chchd6a (MICOS complex subunit mic25a) in Danio rerio [Q63ZW2]

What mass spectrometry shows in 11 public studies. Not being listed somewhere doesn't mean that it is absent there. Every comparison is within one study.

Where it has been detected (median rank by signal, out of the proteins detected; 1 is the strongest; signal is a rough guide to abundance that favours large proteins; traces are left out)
retina  #210 of 1300 (1 study)
ventricle  #400 of 5000 (1 study)
atrium  #620 of 5300 (1 study)
heart atrium  #350 of 830 (1 study)
heart  #770 of 1200 (1 study)
eye  #1200 of 2700 (1 study)
liver  #1700 of 5200 (1 study)
sperm  #2100 of 4700 (1 study)
PAC2 cells  #2500 of 6400 (1 study)
embryo  #2400 of 5700 (2 studies, 1500 to 3300)
larval trunk  #2600 of 5700 (1 study)